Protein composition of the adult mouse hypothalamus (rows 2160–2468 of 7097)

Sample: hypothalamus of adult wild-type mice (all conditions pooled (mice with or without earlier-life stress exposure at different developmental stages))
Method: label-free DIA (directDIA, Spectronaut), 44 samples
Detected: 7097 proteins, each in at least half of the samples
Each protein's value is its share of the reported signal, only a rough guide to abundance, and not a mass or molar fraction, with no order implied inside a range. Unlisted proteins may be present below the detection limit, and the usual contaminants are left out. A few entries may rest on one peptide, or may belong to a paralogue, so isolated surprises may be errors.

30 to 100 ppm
gene	protein
Aacs	Acetoacetyl-CoA synthetase
Abhd10	Palmitoyl-protein thioesterase ABHD10, mitochondrial
Acbd3	Golgi resident protein GCP60
Acin1	Apoptotic chromatin condensation inducer in the nucleus
Acsf3	Malonate--CoA ligase ACSF3, mitochondrial
Adck1	AarF domain-containing protein kinase 1
Adi1	Acireductone dioxygenase
Adk	Adenosine kinase
Adprh	ADP-ribosylhydrolase ARH1
Adprs	ADP-ribosylhydrolase ARH3
Afdn	Afadin
Akap7	A-kinase anchor protein 7 isoform alpha
Akr1e2	1,5-anhydro-D-fructose reductase
Anp32e	Acidic leucine-rich nuclear phosphoprotein 32 family member E
Apba1	Amyloid-beta A4 precursor protein-binding family A member 1
Apbb1	Amyloid beta precursor protein binding family B member 1
Api5	Apoptosis inhibitor 5
Apoa4	Apolipoprotein A-IV
Apool	MICOS complex subunit Mic27
Arhgap23	Rho GTPase-activating protein 23
Arhgap5	Rho GTPase-activating protein 5
Arhgef12	Rho guanine nucleotide exchange factor 12
Arhgef2	Rho guanine nucleotide exchange factor 2
Atg7	Ubiquitin-like modifier-activating enzyme ATG7
Atl3	Atlastin-3
Atp9a	Probable phospholipid-transporting ATPase IIA
Atp9b	Probable phospholipid-transporting ATPase IIB
Atxn2l	Ataxin-2-like protein
B3galt6	Beta-1,3-galactosyltransferase 6
Banf1	Barrier-to-autointegration factor
Bax	Apoptosis regulator BAX
Brinp1	BMP/retinoic acid-inducible neural-specific protein 1
Brk1	Protein BRICK1
Btbd17	BTB/POZ domain-containing protein 17
C3	Complement C3
Cacng8	Voltage-dependent calcium channel gamma-8 subunit
Ccny	Cyclin-Y
Cdc42bpa	Serine/threonine-protein kinase MRCK alpha
Cdc42ep4	Cdc42 effector protein 4
Cdipt	CDP-diacylglycerol--inositol 3-phosphatidyltransferase
Cenpv	Centromere protein V
Cers1	Ceramide synthase 1
Chmp5	Charged multivesicular body protein 5
Chmp7	Charged multivesicular body protein 7
Ckap4	Cytoskeleton-associated protein 4
Cluh	Clustered mitochondria protein homolog
Cnnm2	Metal transporter CNNM2
Cnpy3	Protein canopy homolog 3
Cntnap4	Contactin-associated protein-like 4
Coa3	Cytochrome c oxidase assembly factor 3 homolog, mitochondrial
Comt	Catechol O-methyltransferase
Copg2	Coatomer subunit gamma-2
Cox7a2	Cytochrome c oxidase subunit 7A2, mitochondrial
Cpeb3	Cytoplasmic polyadenylation element-binding protein 3
Cpne4	Copine-4
Cracd	Capping protein-inhibiting regulator of actin dynamics
Csad	Cysteine sulfinic acid decarboxylase
Ctps2	CTP synthase 2
Cyp2d22	Cytochrome P450
Cyp46a1	Cholesterol 24-hydroxylase
Cyth3	Cytohesin-3
Daam1	Disheveled-associated activator of morphogenesis 1
Dek	Protein DEK
Dgke	Diacylglycerol kinase epsilon
Dhrs4	Dehydrogenase/reductase SDR family member 4
Dip2c	Dip2c protein
Dlgap4	Disks large-associated protein 4
Dnajc7	DnaJ homolog subfamily C member 7
Doc2a	Double C2-like domain-containing protein alpha
Dtna	Dystrobrevin alpha
Ecel1	Endothelin-converting enzyme-like 1
Eif1ax	Eukaryotic translation initiation factor 1A, X-chromosomal
Eif3i	Eukaryotic translation initiation factor 3 subunit I
Eif4e2	Eukaryotic translation initiation factor 4E type 2
Elavl3	ELAV-like protein 3
Emc4	ER membrane protein complex subunit 4
Ephx2	Bifunctional epoxide hydrolase 2
Ermp1	Endoplasmic reticulum metallopeptidase 1
Evi5l	Ecotropic viral integration site 5 like
Evl	Ena/VASP-like protein
Exoc1	Exocyst complex component 1
Exoc2	Exocyst complex component 2
F3	Tissue factor
Fads2	Acyl-CoA 6-desaturase
Faf2	FAS-associated factor 2
Fam114a2	Protein FAM114A2
Fam169a	Soluble lamin-associated protein of 75 kDa
Fbxo41	F-box only protein 41
Fbxo7	F-box only protein 7
Fdx2	Ferredoxin-2, mitochondrial
Fdxr	NADPH:adrenodoxin oxidoreductase, mitochondrial
G3bp1	Ras GTPase-activating protein-binding protein 1
Gabbr2	Gamma-aminobutyric acid type B receptor subunit 2
Galk1	Galactokinase
Gamt	Guanidinoacetate N-methyltransferase
Gba2	Non-lysosomal glucosylceramidase
Gcn1	Stalled ribosome sensor GCN1
Gmpr	GMP reductase 1
Gnpda2	Glucosamine-6-phosphate deaminase 2
GOLGA7B	Golgin subfamily A member 7B
Gorasp1	Golgi reassembly-stacking protein 1
Gpld1	Phosphatidylinositol-glycan-specific phospholipase D
Gprasp2	G-protein coupled receptor-associated sorting protein 2
Gpsm1	G-protein-signaling modulator 1
Grm1	Metabotropic glutamate receptor 1
Grm2	Metabotropic glutamate receptor 2
Gstk1	Glutathione S-transferase kappa 1
Hdac6	Protein deacetylase HDAC6
Hddc2	5'-deoxynucleotidase HDDC2
Hip1r	Huntingtin-interacting protein 1-related protein
Hmgcs2	Hydroxymethylglutaryl-CoA synthase, mitochondrial
Hnmt	Histamine N-methyltransferase
Homer1	Homer protein homolog 1
Hs2st1	Heparan sulfate 2-O-sulfotransferase 1
Hsd17b8	(3R)-3-hydroxyacyl-CoA dehydrogenase
Idi1	Isopentenyl-diphosphate Delta-isomerase 1
Ilk	Scaffold protein ILK
Irgq	Immunity-related GTPase family Q protein
Isca1	Iron-sulfur cluster assembly 1 homolog, mitochondrial
Isoc2a	Isochorismatase domain-containing protein 2A
Isyna1	Inositol-3-phosphate synthase 1
Itm2b	Integral membrane protein 2B
Jagn1	Protein jagunal homolog 1
Kcna2	Potassium voltage-gated channel subfamily A member 2
Kctd16	BTB/POZ domain-containing protein KCTD16
Kctd8	BTB/POZ domain-containing protein KCTD8
Khdrbs3	KH domain-containing, RNA-binding, signal transduction-associated protein 3
Kifbp	KIF-binding protein
Kng1	Kininogen-1
Kpna1	Importin subunit alpha-5
Lactb	Serine beta-lactamase-like protein LACTB, mitochondrial
Lamtor1	Ragulator complex protein LAMTOR1
Larp1	La-related protein 1
Lars2	Probable leucine--tRNA ligase, mitochondrial
Lcp1	Plastin-2
Lin7a	Protein lin-7 homolog A
Llgl1	Lethal(2) giant larvae protein homolog 1
Lman2l	VIP36-like protein
Lpcat4	Lysophospholipid acyltransferase LPCAT4
Lsm6	U6 snRNA-associated Sm-like protein LSm6
Lypla1	Acyl-protein thioesterase 1
Macrod1	ADP-ribose glycohydrolase MACROD1
Magi2	Membrane-associated guanylate kinase, WW and PDZ domain-containing protein 2
Map3k2	Mitogen-activated protein kinase kinase kinase 2
Mcat	Malonyl-CoA-acyl carrier protein transacylase, mitochondrial
Mesd	LRP chaperone MESD
Mgll	Monoglyceride lipase
Mief1	Mitochondrial dynamics protein MID51
Mien1	Migration and invasion enhancer 1
Miga2	Mitoguardin 2
Mindy1	Ubiquitin carboxyl-terminal hydrolase MINDY-1
Mlc1	Membrane protein MLC1
Mrpl24	Large ribosomal subunit protein uL24m
Msn	Moesin
Msra	Mitochondrial peptide methionine sulfoxide reductase
Mtap	S-methyl-5'-thioadenosine phosphorylase
Mtarc2	Mitochondrial amidoxime reducing component 2
Mtfr1l	Mitochondrial fission regulator 1-like
Mtmr9	Myotubularin-related protein 9
Mtnd5	NADH-ubiquinone oxidoreductase chain 5
Myg1	MYG1 exonuclease
Myo1d	Unconventional myosin-Id
Ncln	BOS complex subunit NCLN
Ncoa7	Nuclear receptor coactivator 7
Ndufaf3	NADH dehydrogenase [ubiquinone] 1 alpha subcomplex assembly factor 3
Neo1	Neogenin
Nono	Non-POU domain-containing octamer-binding protein
Nop56	Nucleolar protein 56
Nop58	Nucleolar protein 58
Nploc4	Nuclear protein localization protein 4 homolog
Nrbp2	Nuclear receptor-binding protein 2
Ntaq1	Protein N-terminal glutamine amidohydrolase
Nutf2	Nuclear transport factor 2
Oplah	5-oxoprolinase
Osbpl8	Oxysterol-binding protein-related protein 8
Pcbp3	Poly(rC)-binding protein 3
Pcdh17	Protocadherin 17
Pcyox1l	Prenylcysteine oxidase 1-like
Pdpr	Pyruvate dehydrogenase phosphatase regulatory subunit, mitochondrial
Phactr1	Phosphatase and actin regulator 1
Pik3c3	Phosphatidylinositol 3-kinase catalytic subunit type 3
Plat	Tissue-type plasminogen activator
Plcd1	1-phosphatidylinositol 4,5-bisphosphate phosphodiesterase delta-1
Plekhb1	Pleckstrin homology domain-containing family B member 1
Pnpt1	Polyribonucleotide nucleotidyltransferase 1, mitochondrial
Ppfia4	Liprin-alpha 4
Ppil1	Peptidyl-prolyl cis-trans isomerase-like 1
Ppp1r12a	Protein phosphatase 1 regulatory subunit 12A
Ppp1r21	Protein phosphatase 1 regulatory subunit 21
Ppp4c	Serine/threonine-protein phosphatase 4 catalytic subunit
Ppp6r3	Serine/threonine-protein phosphatase 6 regulatory subunit 3
Prkag2	5'-AMP-activated protein kinase subunit gamma-2
Prrc2c	Protein PRRC2C
Prrt2	Proline-rich transmembrane protein 2
Prune2	Protein prune homolog 2
Psme2	Proteasome activator complex subunit 2
Psph	Phosphoserine phosphatase
Ptdss1	Phosphatidylserine synthase 1
Pten	Phosphatidylinositol 3,4,5-trisphosphate 3-phosphatase and dual-specificity protein phosphatase PTEN
Ptgr3	Prostaglandin reductase-3
Ptk2b	Protein-tyrosine kinase 2-beta
Purb	Transcriptional regulator protein Pur-beta
Pygl	Glycogen phosphorylase, liver form
Pym1	Partner of Y14 and mago
Rab31	Ras-related protein Rab-31
Rasa1	Ras GTPase-activating protein 1
Rasgrf1	Ras-specific guanine nucleotide-releasing factor 1
Rcan3	Calcipressin-3
Rcc2	Protein RCC2
Ric8a	Chaperone Ric-8A
Rimoc1	RAB7A-interacting MON1-CCZ1 complex subunit 1
Rims1	Regulating synaptic membrane exocytosis 1
Rnmt	mRNA cap guanine-N(7) methyltransferase
RO60	RNA-binding protein Ro60
Rpl30	Large ribosomal subunit protein eL30
Rptor	Regulatory-associated protein of mTOR
Rtl8b	CAAX box 1 homolog A (Human)
Rtn4ip1	NAD(P)H oxidoreductase RTN4IP1, mitochondrial
Rwdd1	RWD domain-containing protein 1
S1pr1	Sphingosine 1-phosphate receptor 1
Sap18	Histone deacetylase complex subunit SAP18
Sar1b	Small COPII coat GTPase SAR1B
Sarm1	NAD(+) hydrolase SARM1
Sec11a	Signal peptidase complex catalytic subunit SEC11A
Sec24b	SEC24 homolog B, COPII coat complex component
Selenom	Selenoprotein M
Selenot	Thioredoxin reductase-like selenoprotein T
Serinc1	Serine incorporator 1
Serpinb9	Leukocyte elastase inhibitor
Sh3gl1	Endophilin-A2
Shfl	Shiftless antiviral inhibitor of ribosomal frameshifting protein homolog
Sirt5	NAD-dependent protein deacylase sirtuin-5, mitochondrial
Slc14a1	Urea transporter 1
Slc25a23	Mitochondrial adenyl nucleotide antiporter SLC25A23
Slc30a3	Probable proton-coupled zinc antiporter SLC30A3
Slc4a3	Anion exchange protein 3
Smap1	Stromal membrane-associated protein 1
Smim20	Small integral membrane protein 20
Snrnp200	U5 small nuclear ribonucleoprotein 200 kDa helicase
Snrpa	U1 small nuclear ribonucleoprotein A
Snrpa1	U2 small nuclear ribonucleoprotein A'
Snx6	Sorting nexin-6
Spcs1	Signal peptidase complex subunit 1
Spcs2	Signal peptidase complex subunit 2
Srp14	Signal recognition particle 14 kDa protein
Srrm2	Serine/arginine repetitive matrix protein 2
Srsf10	Serine/arginine-rich splicing factor 10
Srsf5	Serine/arginine-rich splicing factor 5
Stat5b	Signal transducer and activator of transcription 5B
Stoml2	Stomatin-like protein 2, mitochondrial
Strip1	Striatin-interacting protein 1
Stt3a	Dolichyl-diphosphooligosaccharide--protein glycosyltransferase subunit STT3A
Stub1	E3 ubiquitin-protein ligase CHIP
Sugt1	Protein SGT1 homolog
Svop	Synaptic vesicle 2-related protein
Syne1	Nesprin-1
Taf15	TAF15 RNA polymerase II, TATA box binding protein (TBP)-associated factor
Tango2	Transport and Golgi organization 2 homolog
Tars3	Threonine--tRNA ligase 2, cytoplasmic
Tceal5	Transcription elongation factor A protein-like 5
Tcp11l1	T-complex protein 11-like protein 1
Tial1	Nucleolysin TIAR
Timm29	Mitochondrial import inner membrane translocase subunit Tim29
Tjp2	Tight junction protein 2
Tln1	Talin-1
Tma7	Translation machinery-associated protein 7
Tmem19	Transmembrane protein 19
Tmsb15b1	Thymosin beta
Tnpo1	Transportin-1
Tnpo3	Transportin-3
Tpbg	Trophoblast glycoprotein
Tra2a	Transformer-2 protein homolog alpha
Tra2b	Transformer-2 protein homolog beta
Trappc6b	Trafficking protein particle complex subunit 6B
Trappc8	Trafficking protein particle complex 8
Trim9	E3 ubiquitin-protein ligase TRIM9
Trir	Telomerase RNA component interacting RNase
Ttc3	E3 ubiquitin-protein ligase TTC3
Ttc9	Tetratricopeptide repeat protein 9A
Ttr	Transthyretin
Tubgcp2	Gamma-tubulin complex component 2
Uap1l1	UDP-N-acetylhexosamine pyrophosphorylase-like protein 1
Uba3	NEDD8-activating enzyme E1 catalytic subunit
Ubxn6	UBX domain-containing protein 6
Uggt1	UDP-glucose:glycoprotein glucosyltransferase 1
Unc13a	Protein unc-13 homolog A
Usp11	Ubiquitin carboxyl-terminal hydrolase 11
Vac14	Protein VAC14 homolog
Vamp7	Vesicle-associated membrane protein 7
Vcam1	Vascular cell adhesion protein 1
Vipas39	Spermatogenesis-defective protein 39 homolog
Vps11	Vacuolar protein sorting-associated protein 11 homolog
Vps16	Vacuolar protein sorting-associated protein 16 homolog
Vps18	Vacuolar protein sorting-associated protein 18 homolog
Vps50	Syndetin
Vps51	Vacuolar protein sorting-associated protein 51 homolog
Vps52	Vacuolar protein sorting-associated protein 52 homolog
Vps53	Vacuolar protein sorting-associated protein 53 homolog
Vti1b	Vesicle transport through interaction with t-SNAREs homolog 1B
Washc2	WASH complex subunit 2
Wasl	Actin nucleation-promoting factor WASL
Wdfy3	WD repeat and FYVE domain-containing protein 3
Wdr11	WD repeat-containing protein 11
Wipf2	WAS/WASL-interacting protein family member 2
Wnk1	Serine/threonine-protein kinase WNK1
Xpot	Exportin-T
Zer1	Protein zer-1 homolog
Zfr	Zinc finger RNA-binding protein
Znrd2	Protein ZNRD2